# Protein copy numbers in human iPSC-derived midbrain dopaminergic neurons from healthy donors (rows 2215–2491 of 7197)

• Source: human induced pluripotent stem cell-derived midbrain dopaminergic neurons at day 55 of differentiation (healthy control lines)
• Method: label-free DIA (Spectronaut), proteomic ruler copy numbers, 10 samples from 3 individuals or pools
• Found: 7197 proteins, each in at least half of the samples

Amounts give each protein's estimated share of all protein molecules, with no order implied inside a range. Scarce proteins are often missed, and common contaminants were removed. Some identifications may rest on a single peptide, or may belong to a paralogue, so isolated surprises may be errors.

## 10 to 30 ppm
gene	protein id	description
ABCE1	P61221	ATP-binding cassette sub-family E member 1
ABCF1	Q8NE71	ATP-binding cassette sub-family F member 1
ABHD14B	Q96IU4	Putative protein-lysine deacylase ABHD14B
ACOT8	O14734	Acyl-coenzyme A thioesterase 8
ACOT9	Q9Y305	Acyl-coenzyme A thioesterase 9, mitochondrial
AIMP1	Q12904	Aminoacyl tRNA synthase complex-interacting multifunctional protein 1
ALDH18A1	P54886	Delta-1-pyrroline-5-carboxylate synthase
APOOL	Q6UXV4	MICOS complex subunit MIC27
APPL1	Q9UKG1	DCC-interacting protein 13-alpha
ARHGEF7	Q14155	Rho guanine nucleotide exchange factor 7
ARL6IP6	Q8N6S5	ADP-ribosylation factor-like protein 6-interacting protein 6
ARMCX3	Q9UH62	Armadillo repeat-containing X-linked protein 3
ARPC1B	O15143	Actin-related protein 2/3 complex subunit 1B
ATG4B	Q9Y4P1	Cysteine protease ATG4B
ATP1B2	P14415	Sodium/potassium-transporting ATPase subunit beta-2
ATP2B1	P20020	Plasma membrane calcium-transporting ATPase 1
ATP6V1H	Q9UI12	V-type proton ATPase subunit H
BABAM2	Q9NXR7	BRISC and BRCA1-A complex member 2
BAG6	P46379	Large proline-rich protein BAG6
BAIAP2	Q9UQB8	BAR/IMD domain-containing adapter protein 2
BCAT2	O15382	Branched-chain-amino-acid aminotransferase, mitochondrial
BRCC3	P46736	Lys-63-specific deubiquitinase BRCC36
C11orf68	Q9H3H3	UPF0696 protein C11orf68
C1orf198	Q9H425	Uncharacterized protein C1orf198
CA2	P00918	Carbonic anhydrase 2
CACNA2D1	P54289	Voltage-dependent calcium channel subunit alpha-2/delta-1
CADPS	Q9ULU8	Calcium-dependent secretion activator 1
CAT	P04040	Catalase
CCAR1	Q8IX12	Cell division cycle and apoptosis regulator protein 1
CD2BP2	O95400	CD2 antigen cytoplasmic tail-binding protein 2
CDK9	P50750	Cyclin-dependent kinase 9
CHCHD7	Q9BUK0	Coiled-coil-helix-coiled-coil-helix domain-containing protein 7
CHMP4A	Q9BY43	Charged multivesicular body protein 4a
CHRAC1	Q9NRG0	Chromatin accessibility complex protein 1
CHURC1	Q8WUH1	Protein Churchill
CIAO1	O76071	Probable cytosolic iron-sulfur protein assembly protein CIAO1
CIRBP	Q14011	Cold-inducible RNA-binding protein
CKMT1A	P12532	Creatine kinase U-type, mitochondrial
CLPP	Q16740	ATP-dependent Clp protease proteolytic subunit, mitochondrial
CMC4	P56277	Cx9C motif-containing protein 4
COA4	Q9NYJ1	Cytochrome c oxidase assembly factor 4 homolog, mitochondrial
COASY	Q13057	Bifunctional coenzyme A synthase
COLGALT1	Q8NBJ5	Procollagen galactosyltransferase 1
CORO7	P57737	Coronin-7
CPPED1	Q9BRF8	Serine/threonine-protein phosphatase CPPED1
CPT2	P23786	Carnitine O-palmitoyltransferase 2, mitochondrial
CRAT	P43155	Carnitine O-acetyltransferase
CRK	P46108	Adapter molecule crk
CROCC	Q5TZA2	Rootletin
CRYL1	Q9Y2S2	Lambda-crystallin homolog
CSNK1E	P49674	Casein kinase I isoform epsilon
CSTF1	Q05048	Cleavage stimulation factor subunit 1
CSTF2	P33240	Cleavage stimulation factor subunit 2
CTH	P32929	Cystathionine gamma-lyase
CUL5	Q93034	Cullin-5
CUTA	O60888	Protein CutA
CYBC1	Q9BQA9	Cytochrome b-245 chaperone 1
CYFIP2	Q96F07	Cytoplasmic FMR1-interacting protein 2
DCK	P27707	Deoxycytidine kinase
DDX42	Q86XP3	ATP-dependent RNA helicase DDX42
DHRS11	Q6UWP2	Dehydrogenase/reductase SDR family member 11
DIRAS2	Q96HU8	GTP-binding protein Di-Ras2
DKC1	O60832	H/ACA ribonucleoprotein complex subunit DKC1
DMAC2L	Q99766	ATP synthase subunit s, mitochondrial
DMTN	Q08495	Dematin
DNAJC11	Q9NVH1	DnaJ homolog subfamily C member 11
DPF2	Q92785	Zinc finger protein ubi-d4
DRG1	Q9Y295	Developmentally-regulated GTP-binding protein 1
DTX3	Q8N9I9	Probable E3 ubiquitin-protein ligase DTX3
EBNA1BP2	Q99848	Probable rRNA-processing protein EBP2
EHD3	Q9NZN3	EH domain-containing protein 3
EIF2B4	Q9UI10	Translation initiation factor eIF2B subunit delta
EIF3A	Q14152	Eukaryotic translation initiation factor 3 subunit A
EIF3B	P55884	Eukaryotic translation initiation factor 3 subunit B
EPB41L3	Q9Y2J2	Band 4.1-like protein 3
EPDR1	Q9UM22	Mammalian ependymin-related protein 1
EPRS1	P07814	Bifunctional glutamate/proline--tRNA ligase
EXOSC8	Q96B26	Exosome complex component RRP43
FADS2	O95864	Acyl-CoA 6-desaturase
FARP1	Q9Y4F1	FERM, ARHGEF and pleckstrin domain-containing protein 1
FBXO22	Q8NEZ5	F-box only protein 22
FKBP9	O95302	Peptidyl-prolyl cis-trans isomerase FKBP9
FUCA2	Q9BTY2	Plasma alpha-L-fucosidase
FYTTD1	Q96QD9	UAP56-interacting factor
G3BP1	Q13283	Ras GTPase-activating protein-binding protein 1
GALC	P54803	Galactocerebrosidase
GALNT2	Q10471	Polypeptide N-acetylgalactosaminyltransferase 2
GBE1	Q04446	1,4-alpha-glucan-branching enzyme
GCDH	Q92947	Glutaryl-CoA dehydrogenase, mitochondrial
GCHFR	P30047	GTP cyclohydrolase 1 feedback regulatory protein
GLYR1	Q49A26	Cytokine-like nuclear factor N-PAC
GOSR2	O14653	Golgi SNAP receptor complex member 2
GPRIN1	Q7Z2K8	G protein-regulated inducer of neurite outgrowth 1
GPSM1	Q86YR5	G-protein-signaling modulator 1
GSPT2	Q8IYD1	Eukaryotic peptide chain release factor GTP-binding subunit ERF3B
GTF2F2	P13984	General transcription factor IIF subunit 2
GYG1	P46976	Glycogenin-1
HCCS	P53701	Holocytochrome c-type synthase
HDHD5	Q9BXW7	Haloacid dehalogenase-like hydrolase domain-containing 5
HLA-A	P04439	HLA class I histocompatibility antigen, A alpha chain
HMOX2	P30519	Heme oxygenase 2
HS2ST1	Q7LGA3	Heparan sulfate 2-O-sulfotransferase 1
HSDL2	Q6YN16	Hydroxysteroid dehydrogenase-like protein 2
IARS1	P41252	Isoleucine--tRNA ligase, cytoplasmic
IDI1	Q13907	Isopentenyl-diphosphate Delta-isomerase 1
IFITM1	P13164	Interferon-induced transmembrane protein 1
IFT22	Q9H7X7	Intraflagellar transport protein 22 homolog
ILKAP	Q9H0C8	Integrin-linked kinase-associated serine/threonine phosphatase 2C
IPO7	O95373	Importin-7
IPO9	Q96P70	Importin-9
JAGN1	Q8N5M9	Protein jagunal homolog 1
KPNA2	P52292	Importin subunit alpha-1
KRT8	P05787	Keratin, type II cytoskeletal 8
LLGL1	Q15334	Lethal(2) giant larvae protein homolog 1
LRPAP1	P30533	Alpha-2-macroglobulin receptor-associated protein
LYRM4	Q9HD34	LYR motif-containing protein 4
MAOA	P21397	Amine oxidase [flavin-containing] A
MAPK8	P45983	Mitogen-activated protein kinase 8
MED20	Q9H944	Mediator of RNA polymerase II transcription subunit 20
MED30	Q96HR3	Mediator of RNA polymerase II transcription subunit 30
METRNL	Q641Q3	Meteorin-like protein
MMUT	P22033	Methylmalonyl-CoA mutase, mitochondrial
MOCS2	O96033	Molybdopterin synthase sulfur carrier subunit
MORF4L2	Q15014	Mortality factor 4-like protein 2
MPG	P29372	DNA-3-methyladenine glycosylase
MRAS	O14807	Ras-related protein M-Ras
MRI1	Q9BV20	Methylthioribose-1-phosphate isomerase
MRPL18	Q9H0U6	Large ribosomal subunit protein uL18m
MRPL19	P49406	Large ribosomal subunit protein bL19m
MRPL20	Q9BYC9	Large ribosomal subunit protein bL20m
MRPL38	Q96DV4	Large ribosomal subunit protein mL38
MRPL42	Q9Y6G3	Large ribosomal subunit protein mL42
MRPL44	Q9H9J2	Large ribosomal subunit protein mL44
MRPL45	Q9BRJ2	Large ribosomal subunit protein mL45
MRPL47	Q9HD33	Large ribosomal subunit protein uL29m
MRPS10	P82664	Small ribosomal subunit protein uS10m
MRPS11	P82912	Small ribosomal subunit protein uS11m
MRPS17	Q9Y2R5	Small ribosomal subunit protein uS17m
MRPS18B	Q9Y676	Small ribosomal subunit protein mS40
MRPS34	P82930	Small ribosomal subunit protein mS34
MRPS7	Q9Y2R9	Small ribosomal subunit protein uS7m
MTA2	O94776	Metastasis-associated protein MTA2
MTCH1	Q9NZJ7	Mitochondrial carrier homolog 1
MTCL3	Q5TF21	Microtubule cross-linking factor 3
MYH9	P35579	Myosin-9
MYO1B	O43795	Unconventional myosin-Ib
MYO5A	Q9Y4I1	Unconventional myosin-Va
MZT2B	Q6NZ67	Mitotic-spindle organizing protein 2B
NACA	E9PAV3	Nascent polypeptide-associated complex subunit alpha, muscle-specific form
NADK2	Q4G0N4	NAD kinase 2, mitochondrial
NCK1	P16333	SH2/SH3 adapter protein NCK1
NDRG2	Q9UN36	Protein NDRG2
NDUFA11	Q86Y39	NADH dehydrogenase [ubiquinone] 1 alpha subcomplex subunit 11
NDUFB6	O95139	NADH dehydrogenase [ubiquinone] 1 beta subcomplex subunit 6
NECTIN3	Q9NQS3	Nectin-3
NKIRAS2	Q9NYR9	NF-kappa-B inhibitor-interacting Ras-like protein 2
NQO2	P16083	Ribosyldihydronicotinamide dehydrogenase [quinone]
NSG2	Q9Y328	Neuronal vesicle trafficking-associated protein 2
NTM	Q9P121	Neurotrimin
NUBP2	Q9Y5Y2	Cytosolic Fe-S cluster assembly factor NUBP2
NUDT4	Q9NZJ9	Diphosphoinositol polyphosphate phosphohydrolase 2
NUP35	Q8NFH5	Nucleoporin NUP35
NUP54	Q7Z3B4	Nucleoporin p54
OCC1	Q8TAD7	Overexpressed in colon carcinoma 1 protein
OSGEP	Q9NPF4	tRNA N6-adenosine threonylcarbamoyltransferase
PACS1	Q6VY07	Phosphofurin acidic cluster sorting protein 1
PAFAH1B2	P68402	Platelet-activating factor acetylhydrolase IB subunit alpha2
PANK4	Q9NVE7	4'-phosphopantetheine phosphatase
PANX1	Q96RD7	Pannexin-1
PAPSS1	O43252	Bifunctional 3'-phosphoadenosine 5'-phosphosulfate synthase 1
PDCL3	Q9H2J4	Phosducin-like protein 3
PDE12	Q6L8Q7	2',5'-phosphodiesterase 12
PDHX	O00330	Pyruvate dehydrogenase protein X component, mitochondrial
PEX14	O75381	Peroxisomal membrane protein PEX14
PIGT	Q969N2	GPI-anchor transamidase component PIGT
PIP4P1	Q86T03	Type 1 phosphatidylinositol 4,5-bisphosphate 4-phosphatase
PLAA	Q9Y263	Phospholipase A-2-activating protein
PNN	Q9H307	Pinin
PODXL	O00592	Podocalyxin
POFUT1	Q9H488	GDP-fucose protein O-fucosyltransferase 1
POFUT2	Q9Y2G5	GDP-fucose protein O-fucosyltransferase 2
POLE3	Q9NRF9	DNA polymerase epsilon subunit 3
POLR2C	P19387	DNA-directed RNA polymerase II subunit RPB3
POLR2I	P36954	DNA-directed RNA polymerase II subunit RPB9
POP4	O95707	Ribonuclease P protein subunit p29
POU2F1	P14859	POU domain, class 2, transcription factor 1
PPDPF	Q9H3Y8	Pancreatic progenitor cell differentiation and proliferation factor
PPIG	Q13427	Peptidyl-prolyl cis-trans isomerase G
PPM1F	P49593	Protein phosphatase 1F
PPM1L	Q5SGD2	Protein phosphatase 1L
PPOX	P50336	Protoporphyrinogen oxidase
PPP3CB	P16298	Serine/threonine-protein phosphatase 2B catalytic subunit beta isoform
PRKDC	P78527	DNA-dependent protein kinase catalytic subunit
PRPF38A	Q8NAV1	Pre-mRNA-splicing factor 38A
PUDP	Q08623	Pseudouridine-5'-phosphatase
RAB30	Q15771	Ras-related protein Rab-30
RABAC1	Q9UI14	Prenylated Rab acceptor protein 1
RABGGTA	Q92696	Geranylgeranyl transferase type-2 subunit alpha
RBM10	P98175	RNA-binding protein 10
RBM17	Q96I25	Splicing factor 45
RBM42	Q9BTD8	RNA-binding protein 42
REEP2	Q9BRK0	Receptor expression-enhancing protein 2
REEP6	Q96HR9	Receptor expression-enhancing protein 6
RFC2	P35250	Replication factor C subunit 2
RHOG	P84095	Rho-related GTP-binding protein RhoG
RMDN1	Q96DB5	Regulator of microtubule dynamics protein 1
ROGDI	Q9GZN7	Protein rogdi homolog
RPRD1A	Q96P16	Regulation of nuclear pre-mRNA domain-containing protein 1A
RPS6KA3	P51812	Ribosomal protein S6 kinase alpha-3
RRAGA	Q7L523	Ras-related GTP-binding protein A
RUNDC3A	Q59EK9	RUN domain-containing protein 3A
RWDD4	Q6NW29	RWD domain-containing protein 4
SARM1	Q6SZW1	NAD(+) hydrolase SARM1
SARS2	Q9NP81	Serine--tRNA ligase, mitochondrial
SART3	Q15020	Spliceosome associated factor 3, U4/U6 recycling protein
SCGN	O76038	Secretagogin
SDF2L1	Q9HCN8	Stromal cell-derived factor 2-like protein 1
SDHAF4	Q5VUM1	Succinate dehydrogenase assembly factor 4, mitochondrial
SDR39U1	Q9NRG7	Epimerase family protein SDR39U1
SF3B1	O75533	Splicing factor 3B subunit 1
SLC2A1	P11166	Solute carrier family 2, facilitated glucose transporter member 1
SLC3A2	P08195	Amino acid transporter heavy chain SLC3A2
SLC44A2	Q8IWA5	Choline transporter-like protein 2
SMAP1	Q8IYB5	Stromal membrane-associated protein 1
SMARCA1	P28370	SWI/SNF-related matrix-associated actin-dependent regulator of chromatin subfamily A member 1
SMARCC2	Q8TAQ2	SWI/SNF complex subunit SMARCC2
SMARCD1	Q96GM5	SWI/SNF-related matrix-associated actin-dependent regulator of chromatin subfamily D member 1
SMU1	Q2TAY7	WD40 repeat-containing protein SMU1
SNX27	Q96L92	Sorting nexin-27
SPARC	P09486	SPARC
SPRYD4	Q8WW59	SPRY domain-containing protein 4
SRP72	O76094	Signal recognition particle subunit SRP72
STARD3NL	O95772	STARD3 N-terminal-like protein
STT3B	Q8TCJ2	Dolichyl-diphosphooligosaccharide--protein glycosyltransferase subunit STT3B
STX1A	Q16623	Syntaxin-1A
STX4	Q12846	Syntaxin-4
SYN1	P17600	Synapsin-1
SZRD1	Q7Z422	SUZ RNA-binding domain-containing
TAMM41	Q96BW9	Phosphatidate cytidylyltransferase, mitochondrial
TH	P07101	Tyrosine 3-monooxygenase
THUMPD1	Q9NXG2	THUMP domain-containing protein 1
TIMM44	O43615	Mitochondrial import inner membrane translocase subunit TIM44
TKFC	Q3LXA3	Triokinase/FMN cyclase
TMEM256	Q8N2U0	Transmembrane protein 256
TMUB1	Q9BVT8	Transmembrane and ubiquitin-like domain-containing protein 1
TOLLIP	Q9H0E2	Toll-interacting protein
TP53BP1	Q12888	TP53-binding protein 1
TPBG	Q13641	Trophoblast glycoprotein
TRAPPC4	Q9Y296	Trafficking protein particle complex subunit 4
TRIM9	Q9C026	E3 ubiquitin-protein ligase TRIM9
TSC22D1	Q15714	TSC22 domain family protein 1
TSPAN13	O95857	Tetraspanin-13
TTC9	Q92623	Tetratricopeptide repeat protein 9A
TWF1	Q12792	Twinfilin-1
TXN2	Q99757	Thioredoxin, mitochondrial
UBA5	Q9GZZ9	Ubiquitin-like modifier-activating enzyme 5
UBE2A	P49459	Ubiquitin-conjugating enzyme E2 A
UBE2G2	P60604	Ubiquitin-conjugating enzyme E2 G2
UBQLN2	Q9UHD9	Ubiquilin-2
UBXN4	Q92575	UBX domain-containing protein 4
UGGT1	Q9NYU2	UDP-glucose:glycoprotein glucosyltransferase 1
UMPS	P11172	Uridine 5'-monophosphate synthase
UNG	P13051	Uracil-DNA glycosylase
UPF1	Q92900	Regulator of nonsense transcripts 1
USP7	Q93009	Ubiquitin carboxyl-terminal hydrolase 7
VPS26B	Q4G0F5	Vacuolar protein sorting-associated protein 26B
VPS36	Q86VN1	Vacuolar protein-sorting-associated protein 36
VPS45	Q9NRW7	Vacuolar protein sorting-associated protein 45
VPS4A	Q9UN37	Vacuolar protein sorting-associated protein 4A
WASL	O00401	Actin nucleation-promoting factor WASL
WDFY1	Q8IWB7	WD repeat and FYVE domain-containing protein 1
WDR54	Q9H977	WD repeat-containing protein 54
WIPI2	Q9Y4P8	WD repeat domain phosphoinositide-interacting protein 2
WLS	Q5T9L3	Protein wntless homolog
XPO7	Q9UIA9	Exportin-7
XXYLT1	Q8NBI6	Xyloside xylosyltransferase 1
ZNF326	Q5BKZ1	DBIRD complex subunit ZNF326